SUMO2/3 immunoprecipitates from SENP3-knockout versus wild-type human U2OS cells

SENP3 is a SUMO isopeptidase located in the nucleolus that removes SUMO2/3 from its substrates. Endogenous SUMO2/3-conjugated proteins were immunoprecipitated from U2OS osteosarcoma cells lacking SENP3, made by CRISPR knockout, and from the parental wild-type cells. Proteins recovered more strongly from the knockout cells are candidate SENP3 substrates whose SUMO2/3 modification builds up when the enzyme is missing.

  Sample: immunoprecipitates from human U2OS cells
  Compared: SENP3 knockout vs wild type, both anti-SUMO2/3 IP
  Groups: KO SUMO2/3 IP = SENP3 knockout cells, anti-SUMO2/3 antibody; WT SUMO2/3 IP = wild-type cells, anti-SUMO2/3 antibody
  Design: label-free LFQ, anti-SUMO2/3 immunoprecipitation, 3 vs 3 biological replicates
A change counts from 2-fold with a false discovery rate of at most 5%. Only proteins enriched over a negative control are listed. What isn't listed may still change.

Of 1816 proteins tested, 28 were higher and 4 lower in “KO SUMO2/3 IP” than in “WT SUMO2/3 IP”.

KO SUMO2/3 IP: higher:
gene name	protein name	factor	same direction in	q
PELP1	Proline-, glutamic acid- and leucine-rich protein 1	160x	3/3	8e-05
LAS1L	Ribosomal biogenesis protein LAS1L	21x	3/3	2e-05
MKI67	Proliferation marker protein Ki-67	19x	3/3	0.001
RPL26	Large ribosomal subunit protein uL24	8.7x	3/3	0.01
BEND7	BEN domain-containing protein 7	7.6x	3/3	0.04
RPL36AL	Ribosomal protein eL42-like	6.8x	3/3	0.01
CASP8AP2	CASP8-associated protein 2	6.7x	3/3	0.007
RPL29	Large ribosomal subunit protein eL29	6.2x	3/3	0.001
BCORL1	BCL-6 corepressor-like protein 1	5.2x	3/3	0.01
RIF1	Telomere-associated protein RIF1	4.6x	3/3	0.002
GTF2IRD1	General transcription factor II-I repeat domain-containing protein 1	3.6x	3/3	0.03
KMT2D	Histone-lysine N-methyltransferase 2D	3.6x	3/3	0.004
ZNF592	Zinc finger protein 592	2.9x	3/3	0.003
RREB1	Ras-responsive element-binding protein 1	2.9x	3/3	0.03
ZNF532	Zinc finger protein 532	2.8x	3/3	0.003
POLR1G	DNA-directed RNA polymerase I subunit RPA34	2.8x	3/3	0.006
ZNF292	Zinc finger protein 292	2.7x	3/3	0.003
GON4L	GON-4-like protein	2.6x	3/3	0.009
NOL10	Nucleolar protein 10	2.6x	3/3	0.01
ZNF462	Zinc finger protein 462	2.5x	3/3	0.03
SLX4	Structure-specific endonuclease subunit SLX4	2.5x	3/3	0.02
NFRKB	Nuclear factor related to kappa-B-binding protein	2.4x	3/3	0.01
EHMT1	Histone-lysine N-methyltransferase EHMT1	2.4x	3/3	0.009
ZNF644	Zinc finger protein 644	2.3x	3/3	0.02
RPL6	Large ribosomal subunit protein eL6	2.3x	3/3	0.04
ZNF106	Zinc finger protein 106	2.2x	3/3	0.005
TEX10	Testis-expressed protein 10	2.1x	3/3	0.009
NUMA1	Nuclear mitotic apparatus protein 1	2x	3/3	0.008

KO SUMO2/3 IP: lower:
gene	name	factor	same direction in	q
POLR2A	DNA-directed RNA polymerase II subunit RPB1	2.5x	3/3	0.04
BHLHE40	Class E basic helix-loop-helix protein 40	2.1x	3/3	0.03
GLI2	Zinc finger protein GLI2	2.1x	3/3	0.03
BRD8	Bromodomain-containing protein 8	2.1x	3/3	0.02

PELP1 and LAS1L are among the proteins that rise most in the knockout, and TEX10 also rises; all three are subunits of the rixosome complex, which processes precursor rRNA for the large ribosomal subunit. Other nucleolar proteins rise as well, including NOL10, the RNA polymerase I subunit POLR1G and the large-subunit proteins RPL26, RPL29 and RPL6. The knockout is a single engineered line compared with its parental cells, and a larger yield from the pull-down can reflect more of the protein in the cells as well as more SUMO2/3 modification.